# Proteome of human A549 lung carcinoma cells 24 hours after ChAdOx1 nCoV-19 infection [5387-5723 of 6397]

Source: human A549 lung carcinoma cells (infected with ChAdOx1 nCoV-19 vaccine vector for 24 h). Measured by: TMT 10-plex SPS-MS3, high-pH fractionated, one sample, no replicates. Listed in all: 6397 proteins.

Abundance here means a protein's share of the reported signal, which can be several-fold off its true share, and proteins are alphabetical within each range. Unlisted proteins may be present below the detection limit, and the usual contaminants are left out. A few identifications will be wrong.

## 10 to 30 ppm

| symbol | accession | description |
| --- | --- | --- |
| ABHD17B | Q5VST6 | Alpha/beta hydrolase domain-containing protein 17B |
| ABL2 | P42684 | Tyrosine-protein kinase ABL2 |
| ACP6 | Q9NPH0 | Lysophosphatidic acid phosphatase type 6 |
| ACSL5 | Q9ULC5 | Long-chain-fatty-acid--CoA ligase 5 |
| ACTR5 | Q9H9F9 | Actin-related protein 5 |
| ADSS1 | Q8N142 | Adenylosuccinate synthetase isozyme 1 |
| AGAP1 | Q9UPQ3 | Arf-GAP with GTPase, ANK repeat and PH domain-containing protein 1 |
| ALG6 | Q9Y672 | Dolichyl pyrophosphate Man9GlcNAc2 alpha-1,3-glucosyltransferase |
| ALG8 | Q9BVK2 | Dolichyl pyrophosphate Glc1Man9GlcNAc2 alpha-1,3-glucosyltransferase |
| ANKRD50 | Q9ULJ7 | Ankyrin repeat domain-containing protein 50 |
| AP1AR | Q63HQ0 | AP-1 complex-associated regulatory protein |
| APH1A | Q96BI3 | Gamma-secretase subunit APH-1A |
| APLP1 | P51693 | Amyloid beta precursor like protein 1 |
| ARG1 | P05089 | Arginase-1 |
| ARHGAP10 | A1A4S6 | Rho GTPase-activating protein 10 |
| ARHGEF10L | Q9HCE6 | Rho guanine nucleotide exchange factor 10-like protein |
| ARMCX5 | Q6P1M9 | Armadillo repeat-containing X-linked protein 5 |
| ASGR1 | P07306 | Asialoglycoprotein receptor 1 |
| AUH | Q13825 | Methylglutaconyl-CoA hydratase, mitochondrial |
| B4GALNT1 | Q00973 | Beta-1,4 N-acetylgalactosaminyltransferase 1 |
| BAD | Q92934 | Bcl2-associated agonist of cell death |
| BAP1 | Q92560 | Ubiquitin carboxyl-terminal hydrolase BAP1 |
| BBC3 | Q9BXH1 | Bcl-2-binding component 3, isoforms 1/2 |
| BBS7 | Q8IWZ6 | BBSome complex member BBS7 |
| BCKDK | O14874 | Branched-chain alpha-ketoacid dehydrogenase kinase |
| BCL3 | P20749 | B-cell lymphoma 3 protein |
| BICD1 | Q96G01 | Protein bicaudal D homolog 1 |
| BMPR1B | O00238 | Bone morphogenetic protein receptor type-1B |
| BRMS1L | Q5PSV4 | Breast cancer metastasis-suppressor 1-like protein |
| C1orf174 | Q8IYL3 | UPF0688 protein C1orf174 |
| C1orf52 | Q8N6N3 | UPF0690 protein C1orf52 |
| CA9 | Q16790 | Carbonic anhydrase 9 |
| CACFD1 | Q9UGQ2 | Calcium channel flower homolog |
| CALCOCO1 | Q9P1Z2 | Calcium-binding and coiled-coil domain-containing protein 1 |
| CAMKMT | Q7Z624 | Calmodulin-lysine N-methyltransferase |
| CBLL1 | Q75N03 | E3 ubiquitin-protein ligase Hakai |
| CCDC127 | Q96BQ5 | Coiled-coil domain-containing protein 127 |
| CCDC167 | Q9P0B6 | Coiled-coil domain-containing protein 167 |
| CCDC61 | Q9Y6R9 | Centrosomal protein CCDC61 |
| CDC25C | P30307 | M-phase inducer phosphatase 3 |
| CENPX | A8MT69 | Centromere protein X |
| CEP120 | Q8N960 | Centrosomal protein of 120 kDa |
| CEP83 | Q9Y592 | Centrosomal protein of 83 kDa |
| CERS6 | Q6ZMG9 | Ceramide synthase 6 |
| CHFR | Q96EP1 | E3 ubiquitin-protein ligase CHFR |
| CIR1 | Q86X95 | Corepressor interacting with RBPJ 1 |
| CLCN3 | P51790 | H(+)/Cl(-) exchange transporter 3 |
| CLK3 | P49761 | Dual specificity protein kinase CLK3 |
| CLUH | O75153 | Clustered mitochondria protein homolog |
| CNNM2 | Q9H8M5 | Metal transporter CNNM2 |
| CNPY4 | Q8N129 | Protein canopy homolog 4 |
| COL6A1 | P12109 | Collagen alpha-1(VI) chain |
| CORO6 | Q6QEF8 | Coronin-6 |
| CPNE2 | Q96FN4 | Copine-2 |
| CROCC | Q5TZA2 | Rootletin |
| CRYM | Q14894 | Ketimine reductase mu-crystallin |
| CTBS | Q01459 | Di-N-acetylchitobiase |
| CTNND2 | Q9UQB3 | Catenin delta-2 |
| DCAF11 | Q8TEB1 | DDB1- and CUL4-associated factor 11 |
| DDA1 | Q9BW61 | DET1- and DDB1-associated protein 1 |
| DENND5A | Q6IQ26 | DENN domain-containing protein 5A |
| DEPDC7 | Q96QD5 | DEP domain-containing protein 7 |
| DERL1 | Q9BUN8 | Derlin-1 |
| DHRS11 | Q6UWP2 | Dehydrogenase/reductase SDR family member 11 |
| DNAJB8 | Q8NHS0 | DnaJ homolog subfamily B member 8 |
| DNAJC12 | Q9UKB3 | DnaJ homolog subfamily C member 12 |
| DOCK8 | Q8NF50 | Dedicator of cytokinesis protein 8 |
| DOP1B | Q9Y3R5 | Protein DOP1B |
| DSCC1 | Q9BVC3 | Sister chromatid cohesion protein DCC1 |
| DTNBP1 | Q96EV8 | Dysbindin |
| DYM | Q7RTS9 | Dymeclin |
| DYNC2LI1 | Q8TCX1 | Cytoplasmic dynein 2 light intermediate chain 1 |
| DYRK1B | Q9Y463 | Dual specificity tyrosine-phosphorylation-regulated kinase 1B |
| EAF1 | Q96JC9 | ELL-associated factor 1 |
| EBAG9 | O00559 | Receptor-binding cancer antigen expressed on SiSo cells |
| ECSIT | Q9BQ95 | Evolutionarily conserved signaling intermediate in Toll pathway, mitochondrial |
| EFHD1 | Q9BUP0 | EF-hand domain-containing protein D1 |
| EHD3 | Q9NZN3 | EH domain-containing protein 3 |
| EID2 | Q8N6I1 | EP300-interacting inhibitor of differentiation 2 |
| EIF1B | O60739 | Eukaryotic translation initiation factor 1b |
| ELL | P55199 | RNA polymerase II elongation factor ELL |
| EMP2 | P54851 | Epithelial membrane protein 2 |
| ENGASE | Q8NFI3 | Cytosolic endo-beta-N-acetylglucosaminidase |
| ENTPD5 | O75356 | Nucleoside diphosphate phosphatase ENTPD5 |
| EPB41L5 | Q9HCM4 | Band 4.1-like protein 5 |
| EPN3 | Q9H201 | Epsin-3 |
| ERBB2 | P04626 | Receptor tyrosine-protein kinase erbB-2 |
| ERG28 | Q9UKR5 | Ergosterol biosynthetic protein 28 homolog |
| F2RL1 | P55085 | Proteinase-activated receptor 2 |
| FAIM | Q9NVQ4 | Fas apoptotic inhibitory molecule 1 |
| FAM111B | Q6SJ93 | Serine protease FAM111B |
| FAM135A | Q9P2D6 | Protein FAM135A |
| FAM174A | Q8TBP5 | Membrane protein FAM174A |
| FASTKD3 | Q14CZ7 | FAST kinase domain-containing protein 3, mitochondrial |
| FDX2 | Q6P4F2 | Ferredoxin-2, mitochondrial |
| FEM1B | Q9UK73 | Protein fem-1 homolog B |
| FEZ2 | Q9UHY8 | Fasciculation and elongation protein zeta-2 |
| FIZ1 | Q96SL8 | Flt3-interacting zinc finger protein 1 |
| FOXJ3 | Q9UPW0 | Forkhead box protein J3 |
| GDA | Q9Y2T3 | Guanine deaminase |
| GDPGP1 | Q6ZNW5 | GDP-D-glucose phosphorylase 1 |
| GEMIN7 | Q9H840 | Gem-associated protein 7 |
| GLIPR2 | Q9H4G4 | Golgi-associated plant pathogenesis-related protein 1 |
| GNPTAB | Q3T906 | N-acetylglucosamine-1-phosphotransferase subunits alpha/beta |
| GORAB | Q5T7V8 | RAB6-interacting golgin |
| GPR89A | B7ZAQ6 | Golgi pH regulator A |
| GPRIN2 | O60269 | G protein-regulated inducer of neurite outgrowth 2 |
| GRK6 | P43250 | G protein-coupled receptor kinase 6 |
| H2AJ | Q9BTM1 | Histone H2A.J |
| H6PD | O95479 | GDH/6PGL endoplasmic bifunctional protein |
| HACD1 | B0YJ81 | Very-long-chain (3R)-3-hydroxyacyl-CoA dehydratase 1 |
| HIRA | P54198 | Protein HIRA |
| HNF1B | P35680 | Hepatocyte nuclear factor 1-beta |
| HOOK2 | Q96ED9 | Protein Hook homolog 2 |
| IDNK | Q5T6J7 | Probable gluconokinase |
| IFT22 | Q9H7X7 | Intraflagellar transport protein 22 homolog |
| INSR | P06213 | Insulin receptor |
| ISCA2 | Q86U28 | Iron-sulfur cluster assembly 2 homolog, mitochondrial |
| ITPR1 | Q14643 | Inositol 1,4,5-trisphosphate-gated calcium channel ITPR1 |
| ITPR2 | Q14571 | Inositol 1,4,5-trisphosphate-gated calcium channel ITPR2 |
| JAM3 | Q9BX67 | Junctional adhesion molecule C |
| KAT2A | Q92830 | Histone acetyltransferase KAT2A |
| KDELR1 | P24390 | ER lumen protein-retaining receptor 1 |
| KDM5B | Q9UGL1 | Lysine-specific demethylase 5B |
| KDR | P35968 | Vascular endothelial growth factor receptor 2 |
| KIAA0753 | Q2KHM9 | Protein moonraker |
| KIAA1143 | Q96AT1 | Uncharacterized protein KIAA1143 |
| KLF13 | Q9Y2Y9 | Krueppel-like factor 13 |
| KLF3 | P57682 | Krueppel-like factor 3 |
| KLHDC2 | Q9Y2U9 | Kelch domain-containing protein 2 |
| KLHL22 | Q53GT1 | Kelch-like protein 22 |
| L3MBTL3 | Q96JM7 | Lethal(3)malignant brain tumor-like protein 3 |
| LAMA3 | Q16787 | Laminin subunit alpha-3 |
| LAMTOR2 | Q9Y2Q5 | Ragulator complex protein LAMTOR2 |
| LAMTOR3 | Q9UHA4 | Ragulator complex protein LAMTOR3 |
| LIMD2 | Q9BT23 | LIM domain-containing protein 2 |
| LIN54 | Q6MZP7 | Protein lin-54 homolog |
| LIX1L | Q8IVB5 | LIX1-like protein |
| LPCAT2 | Q7L5N7 | Lysophosphatidylcholine acyltransferase 2 |
| LXN | Q9BS40 | Latexin |
| LYRM2 | Q9NU23 | LYR motif-containing protein 2 |
| MAST2 | Q6P0Q8 | Microtubule-associated serine/threonine-protein kinase 2 |
| MAZ | P56270 | Myc-associated zinc finger protein |
| MEAF6 | Q9HAF1 | Chromatin modification-related protein MEAF6 |
| MED7 | O43513 | Mediator of RNA polymerase II transcription subunit 7 |
| METAP2 | P50579 | Methionine aminopeptidase 2 |
| MICA | Q29983 | MHC class I polypeptide-related sequence A |
| MLLT11 | Q13015 | Protein AF1q |
| MOB3A | Q96BX8 | MOB kinase activator 3A |
| MPV17L2 | Q567V2 | Mpv17-like protein 2 |
| MRFAP1 | Q9Y605 | MORF4 family-associated protein 1 |
| MRPL33 | O75394 | Large ribosomal subunit protein bL33m |
| MRPL36 | Q9P0J6 | Large ribosomal subunit protein bL36m |
| MRS2 | Q9HD23 | Magnesium transporter MRS2 homolog, mitochondrial |
| MSL1 | Q68DK7 | Male-specific lethal 1 homolog |
| MT-CYB | P00156 | Cytochrome b |
| MTMR11 | A4FU01 | Myotubularin-related protein 11 |
| MTR | Q99707 | Methionine synthase |
| MUC13 | Q9H3R2 | Mucin-13 |
| MYO18B | Q8IUG5 | Unconventional myosin-XVIIIb |
| NAGA | P17050 | Alpha-N-acetylgalactosaminidase |
| NBPF11 | Q86T75 | NBPF family member NBPF11 |
| NDUFAF1 | Q9Y375 | Complex I intermediate-associated protein 30, mitochondrial |
| NDUFAF6 | Q330K2 | NADH dehydrogenase (ubiquinone) complex I, assembly factor 6 |
| NDUFAF8 | A1L188 | NADH dehydrogenase [ubiquinone] 1 alpha subcomplex assembly factor 8 |
| NFATC3 | Q12968 | Nuclear factor of activated T-cells, cytoplasmic 3 |
| NGEF | Q8N5V2 | Ephexin-1 |
| NHS | Q6T4R5 | Actin remodeling regulator NHS |
| NIPA1 | Q7RTP0 | Magnesium transporter NIPA1 |
| NKIRAS1 | Q9NYS0 | NF-kappa-B inhibitor-interacting Ras-like protein 1 |
| NKTR | P30414 | NK-tumor recognition protein |
| NLRX1 | Q86UT6 | NLR family member X1 |
| NMES1 | Q9C002 | Normal mucosa of esophagus-specific gene 1 protein |
| NOL12 | Q9UGY1 | Nucleolar protein 12 |
| NR2C2AP | Q86WQ0 | Nuclear receptor 2C2-associated protein |
| NRBF2 | Q96F24 | Nuclear receptor-binding factor 2 |
| NXT1 | Q9UKK6 | NTF2-related export protein 1 |
| OGG1 | O15527 | N-glycosylase/DNA lyase |
| OPHN1 | O60890 | Oligophrenin-1 |
| ORAI1 | Q96D31 | Calcium release-activated calcium channel protein 1 |
| ORMDL2 | Q53FV1 | ORM1-like protein 2 |
| OSBPL10 | Q9BXB5 | Oxysterol-binding protein-related protein 10 |
| OSBPL1A | Q9BXW6 | Oxysterol-binding protein-related protein 1 |
| P2RY14 | Q15391 | P2Y purinoceptor 14 |
| P3H3 | Q8IVL6 | Prolyl 3-hydroxylase 3 |
| PARP12 | Q9H0J9 | Protein mono-ADP-ribosyltransferase PARP12 |
| PASK | Q96RG2 | PAS domain-containing serine/threonine-protein kinase |
| PDP1 | Q9P0J1 | [Pyruvate dehydrogenase [acetyl-transferring]]-phosphatase 1, mitochondrial |
| PDSS1 | Q5T2R2 | All trans-polyprenyl-diphosphate synthase PDSS1 |
| PEDS1 | A5PLL7 | Plasmanylethanolamine desaturase 1 |
| PEX16 | Q9Y5Y5 | Peroxisomal membrane protein PEX16 |
| PHF10 | Q8WUB8 | PHD finger protein 10 |
| PHF8 | Q9UPP1 | Histone lysine demethylase PHF8 |
| PHLDA3 | Q9Y5J5 | Pleckstrin homology-like domain family A member 3 |
| PIBF1 | Q8WXW3 | Progesterone-induced-blocking factor 1 |
| PIEZO2 | Q9H5I5 | Piezo-type mechanosensitive ion channel component 2 |
| PIGU | Q9H490 | GPI-anchor transamidase component PIGU |
| PJA2 | O43164 | E3 ubiquitin-protein ligase Praja-2 |
| PLAUR | Q03405 | Urokinase plasminogen activator surface receptor |
| PLCD1 | P51178 | 1-phosphatidylinositol 4,5-bisphosphate phosphodiesterase delta-1 |
| PLSCR1 | O15162 | Phospholipid scramblase 1 |
| PLSCR3 | Q9NRY6 | Phospholipid scramblase 3 |
| PLXNA1 | Q9UIW2 | Plexin-A1 |
| POP7 | O75817 | Ribonuclease P protein subunit p20 |
| PPP1R11 | O60927 | E3 ubiquitin-protein ligase PPP1R11 |
| PPP1R3D | O95685 | Protein phosphatase 1 regulatory subunit 3D |
| PRAF2 | O60831 | PRA1 family protein 2 |
| PRDM10 | Q9NQV6 | PR domain zinc finger protein 10 |
| PRKCZ | Q05513 | Protein kinase C zeta type |
| PRMT9 | Q6P2P2 | Protein arginine N-methyltransferase 9 |
| PSMG3 | Q9BT73 | Proteasome assembly chaperone 3 |
| PTDSS2 | Q9BVG9 | Phosphatidylserine synthase 2 |
| PTPN3 | P26045 | Tyrosine-protein phosphatase non-receptor type 3 |
| PTPRG | P23470 | Receptor-type tyrosine-protein phosphatase gamma |
| PWWP4 | A0A494C071 | Putative PWWP domain-containing DNA repair factor 4 |
| PXMP4 | Q9Y6I8 | Peroxisomal membrane protein 4 |
| PYURF | Q96I23 | Protein preY, mitochondrial |
| RAB28 | P51157 | Ras-related protein Rab-28 |
| RAB2B | Q8WUD1 | Ras-related protein Rab-2B |
| RAB3B | P20337 | Ras-related protein Rab-3B |
| RAB43 | Q86YS6 | Ras-related protein Rab-43 |
| RAB6B | Q9NRW1 | Ras-related protein Rab-6B |
| RAB6D | Q53S08 | Ras-related protein Rab-6D |
| RANBP9 | Q96S59 | Ran-binding protein 9 |
| RAP1A | P62834 | Ras-related protein Rap-1A |
| RAVER2 | Q9HCJ3 | Ribonucleoprotein PTB-binding 2 |
| RBFA | Q8N0V3 | Putative ribosome-binding factor A, mitochondrial |
| RBM15B | Q8NDT2 | Putative RNA-binding protein 15B |
| RBM20 | Q5T481 | RNA-binding protein 20 |
| RBM24 | Q9BX46 | RNA-binding protein 24 |
| RBM4B | Q9BQ04 | RNA-binding protein 4B |
| RBX1 | P62877 | E3 ubiquitin-protein ligase RBX1 |
| RC3H2 | Q9HBD1 | Roquin-2 |
| RECQL4 | O94761 | ATP-dependent DNA helicase Q4 |
| RETREG2 | Q8NC44 | Reticulophagy regulator 2 |
| RFX3 | P48380 | Transcription factor RFX3 |
| RGP1 | Q92546 | RAB6A-GEF complex partner protein 2 |
| RHBDD3 | Q9Y3P4 | Rhomboid domain-containing protein 3 |
| RHOQ | P17081 | Rho-related GTP-binding protein RhoQ |
| RIGI | O95786 | Antiviral innate immune response receptor RIG-I |
| RIT1 | Q92963 | GTP-binding protein Rit1 |
| RMI2 | Q96E14 | RecQ-mediated genome instability protein 2 |
| RNF10 | Q8N5U6 | E3 ubiquitin-protein ligase RNF10 |
| RNF141 | Q8WVD5 | RING finger protein 141 |
| RNF7 | Q9UBF6 | RING-box protein 2 |
| ROGDI | Q9GZN7 | Protein rogdi homolog |
| RPP14 | O95059 | Ribonuclease P protein subunit p14 |
| RREB1 | Q92766 | Ras-responsive element-binding protein 1 |
| RWDD4 | Q6NW29 | RWD domain-containing protein 4 |
| RXYLT1 | Q9Y2B1 | Ribitol-5-phosphate xylosyltransferase 1 |
| SAP30L | Q9HAJ7 | Histone deacetylase complex subunit SAP30L |
| SBF2 | Q86WG5 | Myotubularin-related protein 13 |
| SCD5 | Q86SK9 | Stearoyl-CoA desaturase 5 |
| SDHAF3 | Q9NRP4 | Succinate dehydrogenase assembly factor 3, mitochondrial |
| SELENOO | Q9BVL4 | Protein adenylyltransferase SelO, mitochondrial |
| SENP8 | Q96LD8 | Sentrin-specific protease 8 |
| SERPINE2 | P07093 | Glia-derived nexin |
| SFXN2 | Q96NB2 | Sideroflexin-2 |
| SGF29 | Q96ES7 | SAGA-associated factor 29 |
| SH2B1 | Q9NRF2 | SH2B adapter protein 1 |
| SHFL | Q9NUL5 | Shiftless antiviral inhibitor of ribosomal frameshifting protein |
| SHPK | Q9UHJ6 | Sedoheptulokinase |
| SIGMAR1 | Q99720 | Sigma non-opioid intracellular receptor 1 |
| SINHCAF | Q9NP50 | SIN3-HDAC complex-associated factor |
| SLC26A11 | Q86WA9 | Sodium-independent sulfate anion transporter |
| SLC35F2 | Q8IXU6 | Solute carrier family 35 member F2 |
| SLC39A11 | Q8N1S5 | Zinc transporter ZIP11 |
| SLC5A3 | P53794 | Sodium/myo-inositol cotransporter |
| SLC9A1 | P19634 | Sodium/hydrogen exchanger 1 |
| SLFN13 | Q68D06 | Schlafen family member 13 |
| SOX9 | P48436 | Transcription factor SOX-9 |
| SPG11 | Q96JI7 | Spatacsin |
| SPPL2B | Q8TCT7 | Signal peptide peptidase-like 2B |
| SS18 | Q15532 | Protein SSXT |
| STEAP2 | Q8NFT2 | Metalloreductase STEAP2 |
| STK25 | O00506 | Serine/threonine-protein kinase 25 |
| STK35 | Q8TDR2 | Serine/threonine-protein kinase 35 |
| STMP1 | E0CX11 | Short transmembrane mitochondrial protein 1 |
| SURF2 | Q15527 | Surfeit locus protein 2 |
| SVIP | Q8NHG7 | Small VCP/p97-interacting protein |
| TADA3 | O75528 | Transcriptional adapter 3 |
| TAF10 | Q12962 | Transcription initiation factor TFIID subunit 10 |
| TEDC2 | Q7L2K0 | Tubulin epsilon and delta complex protein 2 |
| TFAP2C | Q92754 | Transcription factor AP-2 gamma |
| TGFBRAP1 | Q8WUH2 | Transforming growth factor-beta receptor-associated protein 1 |
| TJP3 | O95049 | Tight junction protein ZO-3 |
| TK1 | P04183 | Thymidine kinase, cytosolic |
| TK2 | O00142 | Thymidine kinase 2, mitochondrial |
| TKTL1 | P51854 | Transketolase-like protein 1 |
| TLCD3A | Q8TBR7 | TLC domain-containing protein 3A |
| TLE5 | Q08117 | TLE family member 5 |
| TMEM120B | A0PK00 | Transmembrane protein 120B |
| TMEM167A | Q8TBQ9 | Protein kish-A |
| TMEM177 | Q53S58 | Transmembrane protein 177 |
| TMEM186 | Q96B77 | Transmembrane protein 186 |
| TMEM38B | Q9NVV0 | Trimeric intracellular cation channel type B |
| TNFAIP1 | Q13829 | BTB/POZ domain-containing adapter for CUL3-mediated RhoA degradation protein 2 |
| TNFRSF10D | Q9UBN6 | Tumor necrosis factor receptor superfamily member 10D |
| TPP2 | P29144 | Tripeptidyl-peptidase 2 |
| TRAF7 | Q6Q0C0 | E3 ubiquitin-protein ligase TRAF7 |
| TRAPPC6A | O75865 | Trafficking protein particle complex subunit 6A |
| TRIM11 | Q96F44 | E3 ubiquitin-protein ligase TRIM11 |
| TRIM68 | Q6AZZ1 | E3 ubiquitin-protein ligase TRIM68 |
| TRPC4AP | Q8TEL6 | Short transient receptor potential channel 4-associated protein |
| TSC22D2 | O75157 | TSC22 domain family protein 2 |
| TSPO | P30536 | Translocator protein |
| TTPAL | Q9BTX7 | Alpha-tocopherol transfer protein-like |
| TXNL4B | Q9NX01 | Thioredoxin-like protein 4B |
| UBE2B | P63146 | Ubiquitin-conjugating enzyme E2 B |
| UGGT2 | Q9NYU1 | UDP-glucose:glycoprotein glucosyltransferase 2 |
| UPF3A | Q9H1J1 | Regulator of nonsense transcripts 3A |
| UPRT | Q96BW1 | Uracil phosphoribosyltransferase homolog |
| USB1 | Q9BQ65 | U6 snRNA phosphodiesterase 1 |
| USF1 | P22415 | Upstream stimulatory factor 1 |
| VANGL1 | Q8TAA9 | Vang-like protein 1 |
| WWC3 | Q9ULE0 | Protein WWC3 |
| XYLT2 | Q9H1B5 | Xylosyltransferase 2 |
| YIF1B | Q5BJH7 | Protein YIF1B |
| YIPF6 | Q96EC8 | Protein YIPF6 |
| ZBTB10 | Q96DT7 | Zinc finger and BTB domain-containing protein 10 |
| ZBTB11 | O95625 | Zinc finger and BTB domain-containing protein 11 |
| ZBTB40 | Q9NUA8 | Zinc finger and BTB domain-containing protein 40 |
| ZBTB8OS | Q8IWT0 | Protein archease |
| ZER1 | Q7Z7L7 | Protein zer-1 homolog |
| ZFAND3 | Q9H8U3 | AN1-type zinc finger protein 3 |
| ZFTRAF1 | P0DTL6 | Zinc finger TRAF-type-containing protein 1 |
| ZFYVE21 | Q9BQ24 | Zinc finger FYVE domain-containing protein 21 |
| ZFYVE27 | Q5T4F4 | Protrudin |
| ZNF24 | P17028 | Zinc finger protein 24 |
| ZNF384 | Q8TF68 | Zinc finger protein 384 |
| ZNF385A | Q96PM9 | Zinc finger protein 385A |
| ZNF48 | Q96MX3 | Zinc finger protein 48 |
| ZNF593 | O00488 | Zinc finger protein 593 |
| ZNF621 | Q6ZSS3 | Zinc finger protein 621 |
| ZNF680 | Q8NEM1 | Zinc finger protein 680 |
| ZNF681 | Q96N22 | Zinc finger protein 681 |
| ZSCAN2 | Q7Z7L9 | Zinc finger and SCAN domain-containing protein 2 |